## Polar metabolites in wild-type mouse hippocampus (HILIC LC-MS, positive ion mode)

The hippocampus of 3-month-old male wild-type mice was profiled as the control tissue in work on Fragile X syndrome, which results from loss of FMRP, the Fmr1 gene product. Metabolites were extracted from powdered tissue with 80% methanol and quantified on a targeted list using HILIC separation and positive electrospray detection.

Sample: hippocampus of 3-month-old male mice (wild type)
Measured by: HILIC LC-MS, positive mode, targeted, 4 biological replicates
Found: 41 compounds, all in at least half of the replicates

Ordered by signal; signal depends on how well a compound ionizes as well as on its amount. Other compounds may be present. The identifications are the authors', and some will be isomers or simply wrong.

| Rank | Compound |
| --- | --- |
| 1 | Creatine |
| 2 | Nicotinamide |
| 3 | Carnitine |
| 4 | Hypoxanthine |
| 5 | Glutamine |
| 6 | Taurine |
| 7 | Proline |
| 8 | Arginine |
| 9 | Glutathione |
| 10 | Alanine |
| 11 | Cytosine |
| 12 | Phenylalanine |
| 13 | Methionine |
| 14 | Lysine |
| 15 | Inosine |
| 16 | Tyrosine |
| 17 | Choline |
| 18 | Leucine |
| 19 | Cytidine |
| 20 | S-Adenosylmethionine |
| 21 | Glutathione disulfide |
| 22 | Isoleucine |
| 23 | Tryptophan |
| 24 | Carnosine |
| 25 | NAD+ |
| 26 | Homoserine |
| 27 | Threonine |
| 28 | Serine |
| 29 | S-Adenosylhomocysteine |
| 30 | Cystathionine |
| 31 | Guanine |
| 32 | Hypotaurine |
| 33 | Ornithine |
| 34 | Asparagine |
| 35 | FAD |
| 36 | NADP+ |
| 37 | Glycine |
| 38 | Homocysteine |
| 39 | NADPH |
| 40 | Kynurenine |
| 41 | Cystine |

Creatine, nicotinamide and carnitine are at the top, then hypoxanthine, glutamine, taurine and proline.